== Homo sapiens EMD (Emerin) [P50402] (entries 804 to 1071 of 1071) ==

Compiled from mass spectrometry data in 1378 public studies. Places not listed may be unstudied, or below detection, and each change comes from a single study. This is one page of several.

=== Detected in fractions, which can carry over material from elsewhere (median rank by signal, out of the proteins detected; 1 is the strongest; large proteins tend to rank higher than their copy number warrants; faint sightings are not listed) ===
coronary artery endothelial cells, nucleus; rank 140 of 1200 (1 study)
MDA-MB-231 cells, nucleus; rank 290 of 4600 (1 study)
PNT2 cells, membranes; rank 240 of 3000 (1 study)
HEK293T cells, microsomes; rank 370 of 6400 (1 study)
neuroblastoma xenograft, plasma membrane; rank 300 of 4300 (1 study)
K562 cells, mitochondria; rank 270 of 3100 (1 study)
SUM159PT cells, lipid droplets; rank 130 of 620 (1 study)
HEK293T cells, lysosomes; rank 280 of 2700 (1 study)
HEK293 cells, mitochondria; rank 300 of 3100 (6 studies, 250 to 860)
NLF cells, plasma membrane; rank 360 of 4300 (1 study)
iPSC-derived cardiac fibroblast matrix, decellularized extracellular matrix; rank 430 of 5700 (1 study)
HEK293T cells, gel filtration complex fractions; rank 230 of 1500 (1 study)
IMR-5 cells, plasma membrane; rank 400 of 4500 (1 study)
U2OS cells, nucleus; rank 340 of 3100 (1 study)
SK-BR-3 cells, membranes; rank 310 of 2500 (1 study)
ARPE-19 cells, late endosomes; rank 300 of 2400 (1 study)
SHEP21N cells, membranes; rank 360 of 3200 (1 study)
NCI-H358 cells in decellularized lung scaffold, extracellular matrix extract (Homo sapiens with Rattus norvegicus); rank 350 of 3000 (1 study)
rhabdomyosarcoma cells, membranes; rank 440 of 4500 (1 study)
Caco-2 cells, membranes; rank 350 of 2600 (1 study)
SH-SY5Y cells, plasma membrane; rank 470 of 4600 (1 study)
H1299 cells, nuclear inclusions; rank 400 of 3300 (1 study)
HEK293T cells, mitoribosomes; rank 170 of 580 (1 study)
BEAS-2B cells, cytoplasm; rank 440 of 3800 (1 study)
NB-EBC1 cells, plasma membrane; rank 510 of 5000 (1 study)
induced pluripotent stem cells, mitochondria-enriched membranes; rank 420 of 3300 (1 study)
BEAS-2B cells, nucleus; rank 450 of 3600 (1 study)
HEK293 cells, nucleoplasm; rank 460 of 3700 (2 studies, 390 to 540)
A549 cells, early endosomes (Homo sapiens with Influenza A virus); rank 680 of 7400 (1 study)
MRC-5 cells, membranes; rank 420 of 2800 (1 study)
iPSC-derived motor neurons, synaptosomes; rank 480 of 3300 (1 study)
frontal cortex, sarkosyl-insoluble fraction; rank 400 of 2100 (1 study)
blood plasma, extracellular vesicles; rank 450 of 2700 (2 studies, 410 to 490)
N/TERT keratinocytes, cell surface; rank 480 of 2800 (1 study)
KU812 cells, RNA-binding proteome; rank 340 of 1400 (1 study)
HEK293 cells, chromatin; rank 610 of 4500 (1 study)
HEK293F cells, nucleus; rank 660 of 5100 (1 study)
fibroblasts, nucleus; rank 760 of 6600 (1 study)
cerebral cortex, microvessels; rank 740 of 6100 (1 study)
trophectoderm stem cells, nanovesicles; rank 430 of 2100 (1 study)
SK-N-BE(2)-C cells, plasma membrane; rank 670 of 4900 (1 study)
A549 cells, late endosomes (Homo sapiens with Influenza A virus); rank 830 of 7200 (1 study)
myoblasts, membranes; rank 540 of 3000 (1 study)
lung adenocarcinoma cell lines, membranes; rank 460 of 2200 (1 study)
HL-60 cells, nucleus; rank 430 of 1900 (1 study)
KBM-7 cells, chromatin; rank 570 of 3200 (1 study)
KE-37 cells, centrosomes; rank 560 of 3000 (1 study)
HCT116 cells, mitochondria; rank 530 of 2700 (1 study)
retinal pigment epithelium, mitochondria-enriched fraction; rank 650 of 4100 (1 study)
fibroblasts, nucleus (Homo sapiens with Murine respirovirus); rank 840 of 6600 (1 study)
HEK293 cells, Sarkosyl-soluble fraction; rank 600 of 3300 (1 study)
K562 cells, mitochondria soluble fraction; rank 500 of 2200 (1 study)
HAP1 cells, nucleus; rank 490 of 2100 (1 study)
foreskin fibroblasts, cytoplasm; rank 840 of 5900 (1 study)
NCCIT cells, membranes; rank 640 of 3400 (1 study)
HEK293T cells, mitochondria; rank 590 of 2800 (2 studies, 530 to 650)
NBL-S cells, plasma membrane; rank 790 of 4800 (1 study)
fetal cortex cerebroids, insoluble extracellular matrix fraction; rank 570 of 2500 (1 study)
U2OS cells, chromatin; rank 680 of 3600 (2 studies, 190 to 1200)
HCT116 cells, nucleus; rank 690 of 3500 (3 studies, 200 to 700)
NGP cells, plasma membrane; rank 860 of 5500 (1 study)
pancreatic cancer cell lines, cell surface; rank 710 of 3600 (1 study)
HCT116 cells, membranes; rank 680 of 3100 (2 studies, 360 to 1000)
L363 cells, cell surface; rank 670 of 3000 (1 study)
HEK293 cells, soluble fraction; rank 820 of 4300 (1 study)
HEK293T cells, extracellular vesicles; rank 820 of 4200 (1 study)
K562 cells, lysosomal insoluble fraction; rank 790 of 3600 (1 study)
ARPE-19 cells, early endosomes; rank 670 of 2600 (1 study)
P493-6 cells, membranes; rank 700 of 2700 (1 study)
BEL-1 cells, cell surface; rank 650 of 2300 (1 study)
Kelly cells, plasma membrane; rank 810 of 3400 (1 study)
MIA PaCa-2 cells, membranes; rank 670 of 2300 (1 study)
IMR-90 cells, soluble fraction; rank 1200 of 7100 (1 study)
engineered vascular tissue, ECM-enriched extract (guanidine); rank 1300 of 7800 (1 study)
T128 cells, cell surface; rank 780 of 2800 (1 study)
SK-N-AS cells, plasma membrane; rank 990 of 4400 (1 study)
engineered vascular tissue, soluble extract; rank 1400 of 8100 (1 study)
HAP1 cells, mitochondria; rank 810 of 2700 (1 study)
RPMI 8226 cells, cell surface; rank 920 of 3400 (1 study)
vascular smooth muscle cells, extracellular vesicles; rank 1000 of 3900 (1 study)
HEK293F cells, cytoplasm; rank 1300 of 5700 (1 study)
naive pluripotent stem cells, chromatin; rank 1300 of 5600 (1 study)
RPE1 cells, chromatin; rank 1300 of 4600 (1 study)
K562 cells, NP-40-soluble fraction; rank 1400 of 5400 (1 study)
PC-3 cells, membranes; rank 1400 of 4600 (1 study)

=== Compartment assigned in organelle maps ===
endoplasmic reticulum (UniProt gives nucleus); MRC-5 cells, liver, HEK293 cells, SGBS adipocytes, iNeurons, CFBE41o- cells

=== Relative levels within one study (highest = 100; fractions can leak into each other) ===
bone cancer cell lines 100, central nervous system cancer cell lines 95, biliary tract cancer cell lines 87, prostate cancer cell lines 69, down to haematopoietic and lymphoid cancer cell lines 35
BT-549 cells 100, HCC70 cells 56, HCC1569 cells 54, MCF7 cells 51, down to LCC2 cells 41
BT-20 cells 100, SUM149PT cells 94, HCC38 cells 76, MCF7 cells 71, down to CAL-51 cells 51
MDA-MB-453 cells 100, BT-549 cells 90, MDA-MB-468 cells 82, SUM185PE cells 68, down to HCC1599 cells 40
foreskin fibroblasts 100, induced pluripotent stem cells 74, embryoid bodies 56
BEL-1 cells cell surface 100, EBV B lymphoblastoid cells cell surface 59, RS4;11 cells cell surface 57, REH cells cell surface 43, down to KOPN-8 cells cell surface 13
U-937 cells 100, SIG-M5 cells 97, Mono-Mac-6 cells 94, MM1 cells 92, down to KG-1a cells 39
KYSE-270 cells 100, TT cells 59, SU.86.86 cells 48, COR-L24 cells 36
foreskin fibroblasts 100, embryonic stem cells 100, 2102Ep cells 47
skull 100, vertebra 92, pelvis 47
SNU-387 cells 100, HLE cells 58, PH5CH hepatocytes 42, HLF cells 42, down to HepG2 cells 9
AsPC-1 cells 100, SW1990 cells 62, PANC-1 cells 58, MIA PaCa-2 cells 48, down to Panc 10.05 cells 9
SNU-387 cells 100, HLE cells 58, PH5CH-LTm cells 43, PH5CH cells 42, down to HepG2 cells 9
OVSAHO cells 100, ES-2 cells 78, SK-OV-3 cells 70, JHOC-5 cells 69, down to KURAMOCHI cells 49
K562 cells 100, MOLM-16 cells 40, NOMO-1 cells 28
BT-549 cells 100, MCF10A cells 31, MDA-MB-231 cells 30
fractions of HEK293T cells: REEP5-positive ER membrane vesicles 100, microsomes 14, whole 4
fractions of HEK293T cells: SEC61b-positive ER membrane vesicles 100, microsomes 16, whole 7

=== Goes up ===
blood plasma fractions of elderly patients after depletion of abundant proteins; activated platelet-rich plasma vs platelet-poor plasma: 2.7× (n=32)
high-abundance-protein-depleted serum from adult humans; COVID-19 patients vs healthy controls: 1.3× (n=7)
concentrated conditioned medium of human bone marrow-derived multipotent stromal cells cultured in serum-free medium; CHIR99021 plus IFN-gamma vs untreated: 1.6× (n=4)
human BT-549 breast cancer cells vs human MCF-10A breast epithelial cells; BT-549 triple-negative breast cancer cells vs non-tumorigenic MCF-10A cells: 3.3× (n=9)
colon tissue from colorectal cancer patients; colorectal cancer tumor vs adjacent normal tissue: 1.5× (n=45)
human HCT116 colorectal cancer cells; CSC-enriched spheroids in serum-free 3D culture vs adherent parental cells in serum-containing medium: 1.8× (n=3)
urea-soluble insoluble fraction of human HEK293 cells transfected with huntingtin exon 1 constructs; Httex1 72Q vs Httex1 16Q: 3.1× (n=3)
human HEK293 cells; MRPS27 knockout vs wild type: 2.4× (n=4)
human HEK293 cells; MRPS31 knockout vs wild type: 1.8× (n=4)
human HEK293 Flp-In T-REx cells; ATP5MG-tFT vs ILE-Deg-tFT expression: 1.5× (n=4)
mitochondria isolated from human HEK293 cells; GTPBP8 knockout vs wild type: 1.6× (n=3)
extracellular vesicles from human HEK-293T cells; TSPAN3 overexpression vs CD63 overexpression: 2× (n=3)
secreted proteins in serum-free conditioned medium of human HS-5 bone marrow stromal cells; LYN knockout vs wild type: quantified only in LYN KO (n=3)
polysomes isolated from human Huh7 cells; poliovirus (4 h) vs mock: quantified only in Polio 4 h (n=3)
H9 human embryonic stem cells differentiating into induced neurons by NGN2 induction; day 4 vs day 0 of neuronal differentiation: 1.3× (n=2)
H9 human embryonic stem cells differentiating into induced neurons by NGN2 induction; day 8 vs day 0 of neuronal differentiation: 1.5× (n=2)
H9 human embryonic stem cells differentiating into induced neurons by NGN2 induction; day 10 vs day 0 of neuronal differentiation: 1.4× (n=2)
human Ff-I01 iPSCs differentiated into hepatocyte-like cells in 2D culture; day 4 of differentiation vs day 0 iPSCs: 2.1× (n=2)
human Ff-I01 iPSCs differentiated into hepatocyte-like cells in 2D culture; day 7 of differentiation vs day 0 iPSCs: 2.9× (n=3)
human Ff-I01 iPSCs differentiated into hepatocyte-like cells in 2D culture; day 9 of differentiation vs day 0 iPSCs: 2.3× (n=3)
human Ff-I01 iPSCs differentiated into hepatocyte-like cells in 2D culture; day 11 of differentiation vs day 0 iPSCs: 2.4× (n=3); this study has 3 more such comparisons
left ventricular myocardium of human hearts; HFrEF without right ventricular dysfunction vs non-failing donor hearts: 2.6× (n=10)
left ventricular myocardium of human hearts; HFrEF with right ventricular dysfunction vs non-failing donor hearts: 2.3× (n=10)
immune cell-depleted cell pellets (tumor, hepatocyte and stromal cells) from liver tissue of patients with hepatocellular carcinoma; hepatocellular carcinoma tumor vs adjacent non-tumorous liver: 1.8× (n=29)
human LNCaP cells; compound T (48 h) vs DMSO: 1.6× (n=3)
monocyte-derived myeloid cells from healthy human blood donors vs monocytes from healthy human blood donors; M1 macrophages vs monocytes: 2.4× (n=3)
monocyte-derived myeloid cells from healthy human blood donors vs monocytes from healthy human blood donors; M2 macrophages vs monocytes: 2.6× (n=3)
human MCF7 breast cancer cells; long-term estrogen-deprived (LTED) vs parental, both serum-starved and unstimulated: 2.5× (n=3)
human MCF7 breast cancer cells; tamoxifen-resistant (TAMR) vs parental, both serum-starved and unstimulated: 1.7× (n=3)
human MCF7 breast cancer cells; long-term estrogen-deprived (LTED) cells in their own estrogen-free medium vs parental cells in normal medium: 2.7× (n=3)
human MCF7 breast cancer cells; tamoxifen-resistant (TAMR) cells with 4-hydroxytamoxifen vs parental cells in normal medium: 1.7× (n=3)
human MCF7 breast cancer cells; long-term estrogen deprivation vs parental regular medium: 1.9× (n=3)
human MDA-MB-231 triple-negative breast cancer cells; radioresistant vs parental (radiosensitive): 1.5× (n=3)
human OMM2.5 uveal melanoma cells expressing Cas9 with a doxycycline-inducible CDS2 sgRNA; doxycycline-induced CDS2 knockout vs DMSO vehicle: 1.3× (n=3)
human PaTu-8902 pancreatic cancer cells; 500 nM brequinar (7 days) vs DMSO: 1.5× (n=3)
human PaTu-8902 pancreatic cancer cells; 5 uM brequinar (7 days) vs DMSO: 1.4× (n=3)
human ReNcell neural stem cells differentiated into neurons; day 3 vs day 0 of neuronal induction, 2D culture: 1.6× (n=2)
human ReNcell neural stem cells differentiated into neurons; day 8 vs day 0 of neuronal induction, 2D culture: 1.9× (n=2)
human ReNcell neural stem cells differentiated into neurons; day 18 vs day 0 of neuronal induction, 2D culture: 1.5× (n=2)
human SH-SY5Y neuroblastoma cells; retinoic acid in 10% FBS for 6 days vs undifferentiated: 2× (n=3)
human SH-SY5Y neuroblastoma cells; retinoic acid then retinoic acid plus TPA in 10% FBS for 6 days vs undifferentiated: 1.6× (n=3)
human SUM159 breast cancer cells; MZ1-resistant vs parental: 2.3× (n=4)
human U1 promonocytic cells latently infected with HIV-1; DON plus prostratin vs untreated: 1.6× (n=3)
human U-2 OS osteosarcoma cells; 32 °C vs 37 °C in non-silencing control cells: 1.5× (n=4)

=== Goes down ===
human 22Rv1 prostate cancer cells; PeS-9 (4 µM, 48 h) vs DMSO vehicle: 1.8× (n=3)
human 22Rv1 prostate cancer cells vs human RWPE-1 benign prostate epithelial cells; 22Rv1 prostate cancer cells vs benign RWPE-1 cells, both in MEM: 1.8× (n=3)
human neocortex-derived neuroepithelial stem cell cultures; 30 days of differentiation vs undifferentiated stem cells: 1.6× (n=3)
human neocortex-derived neuroepithelial stem cell cultures; 60 days of differentiation vs undifferentiated stem cells: 1.9× (n=3)
human neocortex-derived neuroepithelial stem cell cultures; 90 days of differentiation vs undifferentiated stem cells: 1.8× (n=3)
adipocytes differentiated in culture from stromal vascular fraction cells of human subcutaneous adipose tissue; rosiglitazone vs solvent control: 1.6× (n=7)
embryoid bodies differentiated from human HS980 embryonic stem cells vs human HS980 embryonic stem cells; embryoid body differentiation vs undifferentiated stem cells: 1.4× (n=3)
laser-microdissected epithelial cells from human fallopian tube lesions and high-grade serous carcinoma; invasive carcinoma vs FOXJ1-negative epithelium: 1.7× (n=6)
extracellular vesicles from human HEK-293T cells; TSPAN2 overexpression vs CD63 overexpression: 3.2× (n=3)
human induced pluripotent stem cells undergoing hepatogenic differentiation; day 12 of hepatogenic differentiation vs day 0 undifferentiated: 1.8× (n=4)
human induced pluripotent stem cells undergoing hepatogenic differentiation; day 12 of HC3X differentiation vs day 0 undifferentiated: 2.6× (n=4)
human induced pluripotent stem cells undergoing hepatogenic differentiation; day 20 of HC3X differentiation vs day 0 undifferentiated: 2.1× (n=4)
3D spheroids of primary human hepatocytes; serum-free substitute vs fetal bovine serum at seeding, 3 weeks culture: 1.6× (n=4)
human iPSC-derived NGN2-induced glial-free excitatory neurons (igNeurons) differentiated from iPSCs; 9 days of differentiation vs undifferentiated iPSCs: 1.8× (n=3)
human iPSC-derived cells carrying doxycycline-inducible NGN2, cultured feeder-free; day 7 of neuronal induction vs undifferentiated iPSCs: 1.8× (n=3)
human iPSC-derived cells carrying doxycycline-inducible NGN2, cultured feeder-free; day 14 of neuronal induction vs undifferentiated iPSCs: 2× (n=3)
infrarenal abdominal aorta tissue from human adults; aneurysm tissue without thrombus vs control aorta: 2.5× (n=5)
human KOLF2.1J iPSCs differentiated into neurons in culture; day 14 of neuronal differentiation vs undifferentiated iPSCs: 1.5× (n=5)
human K029A melanoma cells; chronic BRAF-inhibitor resistant vs parental, both DMSO-treated: 2.4× (n=3)
human K562 chronic myeloid leukemia cells and their imatinib-resistant derivative ImR; imatinib-resistant ImR vs parental K562, both drug-free: 1.5× (n=4)
human LNCaP prostate cancer cells vs human RWPE-1 benign prostate epithelial cells; LNCaP prostate cancer cells vs benign RWPE-1 cells, both in MEM: 1.8× (n=3)
membrane proteins from human lung adenocarcinoma cell lines; CL1-5 cell line vs CL1-0 cell line: 4× (n=3)
airway cells laser-microdissected from human lung tissue sections; fibrotic honeycomb airways vs non-fibrotic control airways: 1.9× (n=6)
primary human monocyte-derived macrophages differentiated in vitro from blood CD14+ monocytes; M2c (M-CSF, then IL-10) vs M1 (GM-CSF, then LPS and IFN-γ): 2.6× (n=4)
human MRC-5 lung fibroblast cells; baicalein vs control, both stimulated with TGF-β1: 1.6× (n=3)
primary human myotubes differentiated in culture from skeletal muscle myoblasts in serum-free medium; IGF1 supplementation vs none, day 3 of differentiation: 1.6× (n=4)
primary human myotubes differentiated in culture from skeletal muscle myoblasts in serum-free medium; IGF1 supplementation vs none, day 7 of differentiation: 1.7× (n=4)
primary human myotubes differentiated in culture from skeletal muscle myoblasts in serum-free medium; IGF1 supplementation vs none, day 8 of differentiation: 2.1× (n=4)
primary human myotubes differentiated in culture from skeletal muscle myoblasts in serum-free medium; IGF1 supplementation vs none, day 10 of differentiation: 2× (n=4)
full-thickness skin biopsies from leg wounds of healthy older adults; 7 days after wounding vs 1 day after wounding: 1.4× (n=14)
human SKOV3 ovarian cancer cells; PIK3R2 siRNA vs nonspecific siRNA: 1.8× (n=3)
sonicate fluid from arthroplasty components removed at revision surgery from people; periprosthetic joint infection vs non-infectious arthroplasty failure: 4.1× (n=24)
human pluripotent stem cells differentiating into cerebral organoids; 4 days vs 0 min of differentiation: 1.3× (n=4)
human pluripotent stem cells differentiating into cerebral organoids; 8 days vs 0 min of differentiation: 1.4× (n=4)

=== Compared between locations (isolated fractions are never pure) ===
Homo sapiens; embryonal carcinoma cells vs foreskin fibroblasts: 2× lower (n=3)
extracellular vesicles isolated by density gradient from postmortem brain tissue of individuals with Alzheimer's disease; density fraction 4 (endo-lysosomal-enriched EVs) vs fraction 1 (plasma membrane-enriched EVs): 2.6× higher (n=8)
archival FFPE triple-negative breast cancer tissue, laser-microdissected cellular neighborhoods; immune-enriched vs tumor-enriched cellular neighborhood: 3.3× lower (n=4)
Homo sapiens CD4+ T cells; membrane/organelle fraction vs cytosol, resting cells: 2.8× higher (n=3)
cortical brain tissue of healthy adult humans; isolated cerebral vessels vs bulk cortical tissue: 4.5× higher (n=4)
Homo sapiens cultured cells; nucleus vs cytoplasm in mock-infected cells: 1.9× higher (n=4)
Homo sapiens; fibroblasts vs embryonic stem cells: 3.3× higher (n=3)
laser-capture microdissected formalin-fixed lung tissue from humans; fibroblastic foci vs IPF alveoli: 1.8× lower (n=12)
Homo sapiens; fibroblasts vs iPSCs: 1.4× higher (n=3)
Homo sapiens; foreskin fibroblasts vs HS980 embryonic stem cells: 1.4× lower (n=3)
Homo sapiens foreskin fibroblasts; nuclear vs cytoplasmic fraction, mock-infected: 4× higher (n=3)
Homo sapiens; HCT116 vs HCT15 cells, both with BSA vehicle: 1.6× higher (n=6)
Homo sapiens HEK293F cells; nuclear fraction vs cytoplasmic fraction: 2.7× higher (n=4)
human HEK293T cells expressing cleavable epitope-tagged REEP5; microsomes vs cell lysate: 2.9× higher (n=3)
human HEK293T cells expressing cleavable epitope-tagged SEC61b; microsomes vs cell lysate: 2× higher (n=3)
Homo sapiens; HepG2 cells vs PH5CH hepatocytes: 4.3× lower (n=3)
Homo sapiens; HT-29 cells vs iPSCs: 1.5× higher (n=3)
Homo sapiens; KURAMOCHI vs OVSAHO cells: 2× lower (n=6)
Homo sapiens; monocytes vs CD8+ T cells: 1.8× lower (n=4)
human neural stem cells; nucleus vs cytosol: 1.9× higher (n=4)
Homo sapiens; PC3 vs 22RV1 cells, both vehicle controls in full medium: 1.9× lower (n=2)
Homo sapiens; skull vs pelvis: 2.1× higher (n=15)
human SW480 colorectal cancer cells; small extracellular vesicles vs cell lysate: quantified only in SW480 lysate (n=3)
human SW480 colorectal cancer cells; small membrane-bound remnants vs cell lysate: quantified only in SW480 lysate (n=3)

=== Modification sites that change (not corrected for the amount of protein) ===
K79 ubiquitylation (GlyGly on lysine) (P50402): left atrial appendage tissue of patients undergoing cardiac valve surgery; atrial fibrillation vs sinus rhythm: 1.6× higher (n=3)
S110 phosphorylation (P50402): human BL-2 Burkitt lymphoma cells; 30 min anti-IgM stimulation vs unstimulated, both with DMSO solvent: 2.4× lower (n=2)
S110 phosphorylation (P50402): human cardiac myocytes (HCM) in culture; 10% serum (10 min) vs untreated: 7× higher (n=4)
S110 phosphorylation (P50402): human D425 medulloblastoma cells; bFGF (50 ng/ml, 5 min) vs PBS, both with DMSO pretreatment: 1.3× higher (n=3)
S110 phosphorylation (P50402): human D425 medulloblastoma cells; bFGF (50 ng/ml, 5 min) vs PBS, both with Prostetin pretreatment: 1.4× higher (n=3)
S110 phosphorylation (P50402): human DLD-1 cells; 10% serum (10 min) vs untreated: 4× higher (n=4)
S110 phosphorylation (P50402): human HaCaT cells; 10% serum (10 min) vs untreated: 2.3× higher (n=4)
S110 phosphorylation (P50402): human ML-1 cells; 10% serum (10 min) vs untreated: 28× higher (n=4)
S110 phosphorylation (P50402): human PANC-1 pancreatic carcinoma cells; vvDD-IL2 vaccinia virus infection vs mock: 1.8× higher (n=4)
S110 phosphorylation (P50402): human skin-derived mast cells cultured from skin; SCF (8 min) vs untreated: quantified only in SCF 8 min (n=3)
S110 phosphorylation (P50402): human pluripotent stem cells differentiating into cerebral organoids; 4 days vs 0 min of differentiation: 1.5× lower (n=4)
S110 phosphorylation (P50402): human pluripotent stem cells differentiating into cerebral organoids; 8 days vs 0 min of differentiation: 1.6× lower (n=4)
S110 phosphorylation (P50402): human SW-480 colorectal adenocarcinoma cells; LB-100 (4 µM, 12 h) vs untreated: 1.9× higher (n=4)
S120 phosphorylation (P50402): human skin-derived mast cells cultured from skin; SCF (8 min) vs untreated: quantified only in SCF 8 min (n=3)
S141 phosphorylation (P50402): differentiated human SGBS adipocytes at day 12; 2 µM rosiglitazone vs solvent control: quantified only in solvent (n=4)
S141 phosphorylation (P50402): differentiated human SGBS adipocytes at day 12 vs human SGBS preadipocytes; differentiated adipocytes (solvent) vs preadipocytes: 13× higher (n=4)
S141 phosphorylation (P50402): human SW-480 colorectal adenocarcinoma cells; LB-100 (4 µM, 12 h) vs untreated: 1.7× lower (n=4)
S163 phosphorylation (P50402): human MM.1S multiple myeloma cells; 18 nM carfilzomib (24 h) vs DMSO: 5× lower (n=3)
S163 phosphorylation (P50402): human PANC-1 pancreatic carcinoma cells; vvDD-IL2 vaccinia virus infection vs mock: 1.4× lower (n=4)
S163 phosphorylation (P50402): human RPE-1 retinal pigment epithelial cells; DYRK1A(WT)-SFB overexpression vs parental: 1.5× lower (n=4)
S171 phosphorylation (P50402): human 59M ovarian cancer cells; CT45 siRNA vs control siRNA, untreated: 2.4× lower (n=4)
S171 phosphorylation (P50402): human 59M ovarian cancer cells; CT45 siRNA vs control siRNA, carboplatin: 2.2× lower (n=4)
S171 phosphorylation (P50402): human A549 cells; HBSS starvation (1 h) vs fed DMEM: 1.6× lower (n=6)
S171 phosphorylation (P50402): human BE(2)-C MYCN-amplified neuroblastoma cells; vincristine vs untreated: 1.9× higher (n=3)
S171 phosphorylation (P50402): left ventricle myocardium of adult humans; advanced heart failure vs non-failing control: 2.2× lower (n=8)
S171 phosphorylation (P50402): human foreskin fibroblast HFF-1 cells; monkeypox virus infection (24 h) vs mock: 2.7× lower (n=5)
S171 phosphorylation (P50402): human MCF-7 breast cancer cells; FGF4 (1 h) vs untreated: 3.6× higher (n=3)
S171 phosphorylation (P50402): human MCF7 breast cancer cells; long-term estrogen-deprived (LTED) vs parental, both serum-starved and unstimulated: 4.4× higher (n=3)
S171 phosphorylation (P50402): human MCF7 breast cancer cells; long-term estrogen-deprived (LTED) cells in their own estrogen-free medium vs parental cells in normal medium: 6.3× higher (n=3)
S171 phosphorylation (P50402): differentiated human SGBS adipocytes at day 12; 2 µM rosiglitazone vs solvent control: 16× lower (n=4)
S171 phosphorylation (P50402): differentiated human SGBS adipocytes at day 12 vs human SGBS preadipocytes; differentiated adipocytes (solvent) vs preadipocytes: 38× higher (n=4)
S171 phosphorylation (P50402): human T24 bladder cancer cells; hypoxia and glucose deprivation vs normoxia and glucose-replete: 2.5× lower (n=3)
S173 phosphorylation (P50402): differentiated human SGBS adipocytes at day 12; 2 µM rosiglitazone vs solvent control: 8.5× lower (n=4)
S173 phosphorylation (P50402): differentiated human SGBS adipocytes at day 12 vs human SGBS preadipocytes; differentiated adipocytes (solvent) vs preadipocytes: 21× higher (n=4)
S175 phosphorylation (P50402): washed blood platelets from healthy adult volunteers; CRP-XL (10 µg/ml, 5 min) vs resting: 2.5× higher (n=5)
S49 phosphorylation (P50402): human BL-2 Burkitt lymphoma cells; 30 min anti-IgM stimulation vs unstimulated, both with DMSO solvent: 1.3× higher (n=2)
S49 phosphorylation (P50402): human cardiac myocytes (HCM) in culture; 10% serum (10 min) vs untreated: 1.7× higher (n=4)
S49 phosphorylation (P50402): human DLD-1 cells; 10% serum (10 min) vs untreated: 2.1× higher (n=4)
S49 phosphorylation (P50402): differentiated human SGBS adipocytes at day 12; 2 µM rosiglitazone vs solvent control: 3.8× lower (n=4)
S49 phosphorylation (P50402): differentiated human SGBS adipocytes at day 12 vs human SGBS preadipocytes; differentiated adipocytes (solvent) vs preadipocytes: 7.8× higher (n=4)
S49 phosphorylation (P50402): human U251 glioblastoma cells; 10 µM ALGERNON (72 h) vs untreated: 2.9× higher (n=4)
S54 phosphorylation (P50402): differentiated human SGBS adipocytes at day 12; 2 µM rosiglitazone vs solvent control: 3.1× lower (n=4)
S54 phosphorylation (P50402): differentiated human SGBS adipocytes at day 12 vs human SGBS preadipocytes; differentiated adipocytes (solvent) vs preadipocytes: 6.1× higher (n=4)
S60 phosphorylation (P50402): human DLD-1 cells; 10% serum (10 min) vs untreated: 16× lower (n=4)
S60 phosphorylation (P50402): human Jurkat T cells; activation for 6 h vs unstimulated: 4.4× lower (n=3)
S8 phosphorylation (P50402): human MCF7 breast cancer cells; long-term estrogen-deprived (LTED) vs parental, both serum-starved and unstimulated: 11× higher (n=3)
S8 phosphorylation (P50402): human OVCAR5 ovarian cancer cells; cisplatin for 24 h vs untreated, V5-CT45 cells: 3.6× lower (n=4)
S8 phosphorylation (P50402): differentiated human SGBS adipocytes at day 12 vs human SGBS preadipocytes; differentiated adipocytes (solvent) vs preadipocytes: quantified only in solvent (n=4)
S8 phosphorylation (P50402): human U251 glioblastoma cells; 10 µM L41 (72 h) vs untreated: 1.7× lower (n=4)
S8 phosphorylation (P50402): human U251 glioblastoma cells; 10 µM ALGERNON (72 h) vs untreated: 1.8× higher (n=4)
S87 phosphorylation (P50402): human BL-2 Burkitt lymphoma cells; 30 min anti-IgM stimulation vs unstimulated, both with DMSO solvent: 1.7× lower (n=2)
S87 phosphorylation (P50402): human DLD-1 cells; 10% serum (10 min) vs untreated: 2.1× lower (n=4)
S87 phosphorylation (P50402): human OVCAR5 ovarian cancer cells; cisplatin for 24 h vs untreated, V5 control cells: quantified only in V5 untreated (n=4)
S87 phosphorylation (P50402): human OVCAR5 ovarian cancer cells; cisplatin for 24 h vs untreated, V5-CT45 cells: quantified only in CT45 untreated (n=4)
S87 phosphorylation (P50402): human pluripotent stem cells differentiating into cerebral organoids; 4 days vs 0 min of differentiation: 1.4× lower (n=4)
S87 phosphorylation (P50402): human pluripotent stem cells differentiating into cerebral organoids; 8 days vs 0 min of differentiation: 1.5× lower (n=4)
T67 phosphorylation (P50402): human PANC-1 pancreatic carcinoma cells; vvDD-IL2 vaccinia virus infection vs mock: 1.5× lower (n=4)
Y161 tyrosine phosphorylation (P50402): human DOHH2 B-cell lymphoma cells; CSK inhibitor (15 min) vs DMSO: 1.7× lower (n=3)
Y161 tyrosine phosphorylation (P50402): human DOHH2 B-cell lymphoma cells; CSK inhibitor (120 min) vs DMSO: 2.1× lower (n=3)
Y59 phosphorylation (P50402): human cardiac myocytes (HCM) in culture; 10% serum (10 min) vs untreated: 18× lower (n=4)
Y59 phosphorylation (P50402): human DLD-1 cells; 10% serum (10 min) vs untreated: 13× higher (n=4)
Y85 phosphotyrosine (P50402): washed blood platelets from healthy adult volunteers; CRP-XL (10 µg/ml, 5 min) vs resting: 1.6× higher (n=5)